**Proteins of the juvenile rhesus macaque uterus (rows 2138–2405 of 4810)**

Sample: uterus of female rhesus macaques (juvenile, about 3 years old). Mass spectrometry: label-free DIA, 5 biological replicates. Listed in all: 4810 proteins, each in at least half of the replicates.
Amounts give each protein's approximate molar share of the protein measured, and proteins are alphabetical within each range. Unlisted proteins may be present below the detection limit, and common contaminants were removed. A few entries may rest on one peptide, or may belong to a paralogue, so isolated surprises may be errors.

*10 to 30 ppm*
gene_or_accession,description
A0A0H4LDT8,Immunglobulin light chain variable region
A0A0H4LFI5,Immunglobulin light chain variable region
A0A0H4LFP0,Immunglobulin light chain variable region
A0A1D5Q0H3,
A0A1D5Q150,
A0A1D5Q8L9,
A0A1D5QCN4,
A0A1D5QDE4,
A0A1D5QJU5,
A0A1D5QNY9,
A0A1D5QQL7,
A0A1D5QR02,
A0A1D5QSQ9,
A0A1D5QTZ1,
A0A1D5QUI3,
A0A1D5QUX5,
A0A1D5QYU1,Selenoprotein P N-terminal domain-containing protein
A0A1D5QZS0,
A0A1D5R044,
A0A1D5R4B0,
A0A1D5R4E3,
A0A1D5R6H8,
A0A1D5R724,
A0A1D5R7T5,
A0A1D5RB34,
A0A1D5RCH0,
A0A1D5RD87,
A0A1D5RDG2,
A0A1D5RJA5,
ABHD10,"Palmitoyl-protein thioesterase ABHD10, mitochondrial"
ABRACL,Costars family protein ABRACL
ACOT9,Acyl-CoA thioesterase 9
ADI1,Acireductone dioxygenase
ADO,2-aminoethanethiol dioxygenase
AGL,Glycogen debranching enzyme
ALAD,Delta-aminolevulinic acid dehydratase
ANKFY1,Rabankyrin-5
APOC1B,"Apolipoprotein C-I, basic form"
ARF6,ADP-ribosylation factor 6
ARPP19,cAMP-regulated phosphoprotein 19
ATAD3A,ATPase family AAA domain-containing protein 3B
ATG3,Ubiquitin-like-conjugating enzyme ATG3
ATP2B1,Calcium-transporting ATPase
ATP6V1A,V-type proton ATPase catalytic subunit A
BCKDHB,3-methyl-2-oxobutanoate dehydrogenase (2-methylpropanoyl-transferring)
BPHL,Biphenyl hydrolase like
C1QTNF5,Complement C1q tumor necrosis factor-related protein 5
CAD,"Carbamoyl-phosphate synthetase 2, aspartate transcarbamylase, and dihydroorotase"
CAPS,Calcyphosin
CDH3,Cadherin 3
CDKN1B,Cyclin-dependent kinase inhibitor 1B
CES1,Carboxylic ester hydrolase
CFD,Complement factor D
CHGB,Secretogranin-1
CHMP2A,Charged multivesicular body protein 2A
CHMP2B,Charged multivesicular body protein 2B
CLINT1,Clathrin interactor 1
COL6A6,Collagen type VI alpha 6 chain
COLEC12,Collectin-12
COPG1,Coatomer subunit gamma
COPS6,COP9 signalosome complex subunit 6
CPSF7,Cleavage and polyadenylation specificity factor subunit 7
CPVL,Carboxypeptidase
CREB1,cAMP responsive element binding protein 1
CSTF2,Cleavage stimulation factor subunit 2
CSTF2T,Cleavage stimulation factor subunit 2 tau variant
CTSK,Cathepsin K
CUL4B,Cullin-4B
CWC15,Spliceosome-associated protein CWC15 homolog
CWC27,Spliceosome-associated protein CWC27 homolog
CXCL12,Stromal cell-derived factor 1
DBN1,Drebrin
DDX19A,RNA helicase
DHDH,"Trans-1,2-dihydrobenzene-1,2-diol dehydrogenase"
DNAJA2,DnaJ homolog subfamily A member 2
DNAJC11,DnaJ heat shock protein family (Hsp40) member C11
DNPH1,2'-deoxynucleoside 5'-phosphate N-hydrolase 1
DTNA,Dystrobrevin
EGK_00179,V-SNARE coiled-coil homology domain-containing protein
EGK_00472,Protein 4.1
EGK_01364,PBX homeobox interacting protein 1
EGK_02625,Mitochondrial antiviral-signaling protein
EGK_03108,NADH dehydrogenase [ubiquinone] 1 alpha subcomplex subunit 6
EGK_03995,"Rabenosyn, RAB effector"
EGK_04526,PDZ GRASP-type domain-containing protein
EGK_07544,Reversion-inducing cysteine-rich protein with Kazal motifs
EGK_09586,Laminin subunit alpha-3
EGK_10250,Peptidoglycan recognition protein 2
EGK_10517,"Cytochrome c oxidase subunit 7A1, mitochondrial"
EGK_12449,"DnaJ homolog subfamily A member 3, mitochondrial"
EGK_13229,Brain-specific antigen PCP-4
EGK_13448,WD repeat domain phosphoinositide-interacting protein 2
EGK_13603,sn-1-specific diacylglycerol lipase ABHD11
EGK_14008,Mitochondrial-processing peptidase subunit beta
EGK_14023,Nicotinamide phosphoribosyltransferase
EGK_15423,Histone deacetylase
EGK_18630,Ig-like domain-containing protein
EGK_18986,Aspartyl/asparaginyl beta-hydroxylase
EGK_19726,"SEC24 homolog C, COPII coat complex component"
EGK_19801,RUN and FYVE domain-containing protein 2
EGK_19969,Copper homeostasis protein cutC homolog
EML4,Echinoderm microtubule-associated protein-like 4
ENDOD1,Endonuclease domain containing 1
ENO2,phosphopyruvate hydratase
EPCAM,Epithelial cell adhesion molecule
F6Q1W7,
F6QBD9,
F6R3N5,
F6SWU6,
F6UQ65,
F6V265,
F6W2W2,
F6XLX1,
F6YF69,Uncharacterized protein
F7AX91,
F7CSP8,
F7CZ30,
F7D9J7,
F7DWN8,Isochorismatase domain containing 2
F7GWG0,
F7GWU2,
F7GZB2,
F7HET5,
F7HMG3,
FAHD1,"Oxaloacetate tautomerase FAHD1, mitochondrial"
FARP1,"FERM, ARHGEF and pleckstrin domain-containing protein 1"
FBXO7,F-box only protein 7
FOXK1,Forkhead box protein K1
FXR1,RNA-binding protein FXR1
FZD7,Frizzled class receptor 7
G6PD,Glucose-6-phosphate 1-dehydrogenase
GAP43,Neuromodulin
GLS,glutaminase
GMPPA,Mannose-1-phosphate guanylyltransferase regulatory subunit alpha
GNL1,Guanine nucleotide-binding protein-like 1
GUCY1A1,Guanylate cyclase soluble subunit alpha-1
GUK1,Guanylate kinase
H9ENV5,
HAGH,"Hydroxyacylglutathione hydrolase, mitochondrial"
HCFC1,Host cell factor 1
HCLS1,Hematopoietic lineage cell-specific protein
HNRNPLL,Heteroous nuclear ribonucleoprotein L like
HOOK3,Protein Hook homolog 3
HPGDS,Hematopoietic prostaglandin D synthase
HSD11B1,11-beta-hydroxysteroid dehydrogenase 1
HSDL2,Hydroxysteroid dehydrogenase-like protein 2
HSPH1,Heat shock protein 105 kDa
I2CY78,
IARS,"Isoleucine--tRNA ligase, cytoplasmic"
IPO7,Importin 7
KPNA1,Importin subunit alpha
LAMTOR1,Ragulator complex protein LAMTOR1
LIMS2,LIM and senescent cell antigen-like-containing domain protein
LOC100429346,Tubulin gamma chain
LOC699924,pyrroline-5-carboxylate reductase
LOC706634,glutathione transferase
LOC706710,Large ribosomal subunit protein mL62
LOC721200,Uncharacterized protein
LOC722431,Peptidase S1 domain-containing protein
LRBA,Lipopolysaccharide-responsive and beige-like anchor protein
LYPLA2,palmitoyl-protein hydrolase
MASP2,Mannan-binding lectin serine protease 2
MFSD10,Major facilitator superfamily domain-containing protein 10
MIA3,Transport and Golgi organization protein 1 homolog
MIEN1,Migration and invasion enhancer 1
MMUT,"Methylmalonyl-CoA mutase, mitochondrial"
MRE11,Double-strand break repair protein
MTDH,Metadherin
MVK,Mevalonate kinase
NAE1,NEDD8-activating enzyme E1 regulatory subunit
NCAM1,Neural cell adhesion molecule 1
NCK1,Cytoplasmic protein
NCSTN,Nicastrin
NDST1,N-deacetylase and N-sulfotransferase 1
NEFH,Uncharacterized protein
NIBAN2,Protein Niban 2
NMRAL1,NmrA-like family domain-containing protein 1
NPLOC4,Nuclear protein localization protein 4 homolog
NRF1,Nuclear respiratory factor 1
NRIP2,Nuclear receptor interacting protein 2
NRP1,Neuropilin
NSDHL,"Sterol-4-alpha-carboxylate 3-dehydrogenase, decarboxylating"
NUCB1,Nucleobindin-1
NUDC,Nuclear migration protein nudC
NUP43,Nucleoporin 43
OAS1,2'-5' oligoadenylate synthase
OSBPL2,Oxysterol-binding protein
PAPSS1,Bifunctional 3'-phosphoadenosine 5'-phosphosulfate synthase 1
PDLIM2,PDZ and LIM domain protein 2
PFKP,ATP-dependent 6-phosphofructokinase
PITHD1,PITH domain-containing protein 1
PLD3,5'-3' exonuclease PLD3
PLOD3,procollagen-lysine 5-dioxygenase
PLPP3,Phospholipid phosphatase 3
PLS1,Plastin 1
PLSCR4,Phospholipid scramblase
PODXL,Podocalyxin
POLR2L,"DNA-directed RNA polymerases I, II, and III subunit RPABC5"
PPFIBP1,PPFIA binding protein 1
PPIC,Peptidyl-prolyl cis-trans isomerase
PPM1A,Protein phosphatase 1A
PPM1F,Protein phosphatase 1F
PPP1R2,Protein phosphatase 1 regulatory inhibitor subunit 2
PPP5C,Serine/threonine-protein phosphatase
PRKACA,cAMP-dependent protein kinase catalytic subunit alpha
PRKAR1A,cAMP-dependent protein kinase type I-alpha regulatory subunit
PRPS1,Ribose-phosphate pyrophosphokinase 1
PRXL2A,Peroxiredoxin-like 2A
PSMB7,Proteasome subunit beta
PSMB8,Proteasome subunit beta
PSMD1,26S proteasome non-ATPase regulatory subunit 1
PTGS1,Prostaglandin G/H synthase 1
PTPN23,Tyrosine-protein phosphatase non-receptor type 23
QARS1,Glutamine--tRNA ligase
QKI,KH domain-containing RNA-binding protein QKI
QTRT1,Queuine tRNA-ribosyltransferase catalytic subunit 1
RAB21,Ras-related protein Rab-21
RAB22A,"RAB22A, member RAS onco family"
RALA,small monomeric GTPase
RALB,small monomeric GTPase
RBBP7,Histone-binding protein RBBP7 isoform 2
RBM10,RNA binding motif protein 10
REXO2,"Oligoribonuclease, mitochondrial"
RHEB,GTP-binding protein Rheb
RIC8A,Synembryn
RNPEP,Aminopeptidase B
S100A13,Protein S100-A13
SARS2,"Serine--tRNA ligase, mitochondrial"
SEC23IP,SEC23-interacting protein
SETD7,Histone-lysine N-methyltransferase SETD7
SF3B6,Splicing factor 3B subunit 6
SH3GLB1,Endophilin-B1
SKIC8,Superkiller complex protein 8
SLC25A12,Calcium-binding mitochondrial carrier protein Aralar1
SLC25A13,"Electrogenic aspartate/glutamate antiporter SLC25A13, mitochondrial"
SMARCE1,SWI/SNF-related matrix-associated actin-dependent regulator of chromatin subfamily E member 1
SMU1,WD40 repeat-containing protein SMU1
SNX6,Sorting nexin
SPTAN1,"Spectrin alpha chain, non-erythrocytic 1"
SREK1,Splicing regulatory glutamic acid and lysine rich protein 1
SRP68,Signal recognition particle subunit SRP68
STRN3,Striatin-3
STUB1,E3 ubiquitin-protein ligase CHIP
STX16,Aminopeptidase like 1
SYNGR1,Synaptogyrin 1
TAF7,Transcription initiation factor TFIID subunit 7
TBCD,Tubulin-specific chaperone D
TCOF1,Treacle ribosome biosis factor 1
THSD7B,Thrombospondin type-1 domain-containing protein 7B
TIA1,TIA1 cytotoxic granule associated RNA binding protein
TNS2,Tensin-2
TNS3,Tensin 3
TOLLIP,Toll-interacting protein
TPP2,Tripeptidyl-peptidase 2
TRIM21,E3 ubiquitin-protein ligase TRIM21
TRIP6,Thyroid hormone receptor interactor 6
TRNT1,"CCA tRNA nucleotidyltransferase 1, mitochondrial"
TSC22D3,TSC22 domain family protein 3
U2SURP,U2 snRNP-associated SURP motif-containing protein
UBLCP1,Ubiquitin-like domain-containing CTD phosphatase 1
USP24,Ubiquitin carboxyl-terminal hydrolase 24
VPS4A,Beta-2-syntrophin
WBP11,WW domain-binding protein 11
WDR5,WD repeat domain 5
YARS1,Tyrosine--tRNA ligase
YBX3,Y-box binding protein 3
ZNF638,Zinc finger protein 638
ZSCAN18,Zinc finger and SCAN domain containing 18